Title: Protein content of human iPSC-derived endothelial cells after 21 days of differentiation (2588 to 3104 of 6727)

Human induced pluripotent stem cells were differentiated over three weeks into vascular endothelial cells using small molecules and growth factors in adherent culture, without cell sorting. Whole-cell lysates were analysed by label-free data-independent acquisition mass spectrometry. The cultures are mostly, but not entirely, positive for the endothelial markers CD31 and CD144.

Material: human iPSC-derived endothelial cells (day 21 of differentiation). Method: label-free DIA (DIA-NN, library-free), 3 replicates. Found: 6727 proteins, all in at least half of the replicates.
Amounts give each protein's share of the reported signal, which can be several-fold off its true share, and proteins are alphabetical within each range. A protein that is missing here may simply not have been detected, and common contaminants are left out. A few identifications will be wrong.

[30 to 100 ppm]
- AASS
- ABCB7
- ACACA
- ACACB/ACACA
- ACE
- ACTR10
- ADK
- ADPRS
- AFAP1L2
- AFDN
- AGL
- AGO2
- AHCTF1
- AKAP8
- AKAP8L
- AKT1
- ANAPC7
- APOO
- ARG1
- ARHGAP18
- ARL2
- ATP6AP2
- ATP6V0A2
- ATXN2
- BCAP31
- BDH2
- BIN1
- BPHL
- CALM1/CALM2/CALM3
- CARS2
- CASP6
- CCDC22
- CCZ1B/CCZ1
- CD55
- CDK13/CDK12
- CDK4
- CDK5
- CDK9
- CENPF
- CETN2
- CFAP20
- CGNL1
- CLINT1
- CLPB
- CNOT1
- CNRIP1
- COASY
- COG8
- COIL
- COL15A1
- COMMD4
- COPS4
- CPM
- CPQ
- CPSF2
- CPT2
- CRYBG1
- CSNK2B
- CTBP1
- CTBP2
- CTDNEP1
- CTSZ
- CUL1
- CWC15
- CZIB
- DCXR
- DDI2
- DDX52
- DECR2
- DERA
- DHCR24
- DHRS1
- DHX29
- DHX30
- DHX38
- DICER1
- DIDO1
- DNAJC1
- DNAJC16
- DNAJC7
- DNAJC9
- DNASE1L1
- DNMBP
- DPP9
- DRAP1
- DST
- DTYMK
- EARS2
- EDEM3
- EIF2B4
- EIF2B5
- EIF3J
- EIF3K
- ELAVL2
- ELMO2
- EMC4
- ERGIC2
- EVL
- EXOC5
- EXOSC3
- EXOSC7
- EXT2
- FABP4
- FAM120B
- FAM50A
- FAR2
- FAT1
- FITM2
- FMNL3
- FRMD6
- FTSJ3
- GAK
- GALK1
- GALNS
- GAMT
- GATD1
- GCAT
- GMPPA
- GNL2
- GNPDA1
- GNPDA2
- GOPC
- GPC1
- GPN1
- GSK3A
- GSTZ1
- GTF3C4
- GTF3C5
- GTPBP1
- H1-10
- HAT1
- HIP1R
- HOOK3
- HTATIP2
- IDUA
- IFT25
- IGBP1
- ILKAP
- IPO11
- IRGQ
- ISOC2
- ITGB3
- ITM2C
- JPT1
- KANK2
- L1TD1
- LCMT1
- LIMCH1
- LPCAT3
- LSM14A
- MACROH2A2
- MAIP1
- MAP2K2
- MCM5
- MED1
- MGST2
- MIA2
- MPG
- MRGBP
- MRI1
- MRPL10
- MRPS18B
- MRPS30
- MSH2
- MT-ND5
- MYO1D
- NAA25
- NASP
- NDUFAF4
- NELFE
- NEMF
- NHLRC2
- NHLRC3
- NOC4L
- NOL10
- NOL7
- NPEPL1
- NRDC
- NTPCR
- NUDCD1
- NUDT16
- NUDT16L1
- OTUB1
- PARD6B
- PARN
- PCCB
- PDCD4
- PEDS1
- PEX11B
- PEX14
- PGM1
- PHF5A
- PIK3R4
- PIP4K2B
- PKN1
- PLD1
- PLXNB2
- PNO1
- POLR2C
- POLR2H
- PPAT
- PPOX
- PPP2R5B
- PRKAA1
- PRKAR2B
- PRORP
- PRRC2C
- PTBP3
- PTPN11
- PUS1
- PVR
- PYGL
- QSOX1
- QTRT1
- RAB9A
- RAD50
- RARS2
- RBBP4
- RBM42
- RBMS3
- RBX1
- RELA
- RELN
- RHOG
- RPRD1A
- RRAGC
- RRP1B
- RRP9
- RTN3
- S100A13
- S100A9
- SACS
- SCAF4
- SCAMP2
- SCRIB
- SDF2
- SELENOF
- SERPINB8
- SETD3
- SH3KBP1
- SHC1
- SLC12A9
- SLC25A22
- SLC27A3
- SLC27A4
- SLC31A1
- SLC38A2
- SMARCA1
- SMARCA4
- SMARCC1
- SMCHD1
- SNCG
- SNX1
- SOAT1
- SPAG9
- SPECC1L
- SQSTM1
- SSU72
- STAM
- STAT2
- STK26
- STX18
- STXBP1
- SYNM
- TACC1
- TAP1
- TBC1D13
- TBCB
- TBCE
- TBK1
- TCAF1
- TCOF1
- TFB2M
- TFCP2
- TJAP1
- TMEM245
- TMX4
- TNC
- TPST1
- TRIO
- TRMT1
- TRO/MAGED2
- TTC27
- TUBGCP2
- UBE2Z
- UBE3A
- UBQLN1
- UBQLN2
- UPP1
- UQCC1
- USP15
- UTP18
- UTP20
- VPS33B
- WBP2
- WDR33
- WDR43
- WNT5A
- XPO5
- YLPM1
- YTHDF3
- ZCCHC8
- ZNF638

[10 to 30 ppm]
- ABCD1
- ACAD8
- ACVRL1
- ADA
- ANAPC4
- ANPEP
- AP3S1
- APLP2
- ARAP3
- ARFGAP2
- ARHGEF17
- ASH2L
- ASMTL
- ATG7
- BAZ1B
- BCKDHB
- BPGM
- CALCRL
- CAMK2B/CAMK2G
- CASP8AP2
- CDC16
- CDC42BPA
- CDC42EP3
- CEBPZ
- CHERP
- CHMP4A
- CHST14
- CLIP2
- CLPP
- COG2
- COG4
- CRNKL1
- DCUN1D5
- DDB2
- DGKA
- DNPH1
- DPYSL4
- EBNA1BP2
- EHHADH
- EIF1AX
- ELAC2
- EML3
- EML4
- EML5
- EPN1
- ERCC2
- ERCC3
- ERGIC3
- EXOC1
- EXOC3
- EXOC3L2
- EXOC6B
- FAM114A2
- FNBP1L
- FOXK1
- FRMD4A
- FRYL
- GCDH
- GFM2
- GJA5
- GLMP
- GOLGA3
- GOLGB1
- GPR89A/GPR89B
- GRB10
- HCCS
- HECTD1
- HEXD
- HGS
- IMPA1
- INTS13
- INTS3
- INTS6
- IRF2BP2
- ISG15
- IST1
- ITCH
- KDM3B
- KIFBP
- LAMTOR1
- LARP6
- LARP7
- LLGL1
- LLPH
- LOX
- LRATD2
- LTN1
- MAOA
- MAP2K3
- MAP2K4
- MAP4K5
- MAPK14
- MAPKAPK2
- MAPRE2
- MBD2
- MBD3
- MCCC1
- MCMBP
- ME3
- MECR
- MEMO1
- MIA3
- MINDY3
- MKI67
- MRPL14
- MRPL48
- MRPS6
- MSH6
- MT-CO1
- MYH14
- NCK2
- NDUFB7
- NDUFS5
- NEU1
- NIT1
- NMT2
- NOP9
- NOVA2
- NRP1
- NUDT4
- NUMB
- NUP153
- OCRL
- PAIP1
- PAPPA
- PCYT2
- PHPT1
- PI4KA
- PLEKHG2
- PLRG1
- PNKP
- PODXL
- POGZ
- POLR1A
- PPIE
- PPL
- PPP4R2
- PPP4R3A
- PRKCI
- PRRC2A
- PSME4
- PTDSS2
- PTPRA
- PYM1
- RAB12
- RAB4A
- RABAC1
- RABGGTA
- RBBP5
- RBM22
- RCE1
- RIOK3
- RPP38
- RRP1
- RSL24D1
- RUFY1
- SEC11C
- SEH1L
- SEPTIN10
- SFXN2
- SHANK3
- SLC25A20
- SLC25A32
- SLC30A9
- SLC44A1
- SNAP29
- SNX12
- SNX5
- SNX8
- SPIN1
- SPPL2A
- SPR
- SRGAP2/SRGAP1
- STX3
- STX4
- STXBP2
- SYDE1
- TANC1
- TBC1D15
- TBC1D23
- TBC1D4
- TBCC
- TBPL1
- TMCC3
- TMEM256
- TMEM87A
- TMEM97
- TNFRSF10B
- TOR4A
- TPBG
- TRAPPC5
- TRIM71
- TRMT6
- TRUB1
- TXNDC15
- TXNDC9
- TXNIP
- UBA5
- UBAC2
- UBE2G1
- UBE2H
- UBE4B
- URI1
- USP48
- USP8
- VPS16
- VPS39
- WASHC3
- WDFY1
- XAB2
- YME1L1
- YRDC
- ZMAT4
- ZMYND8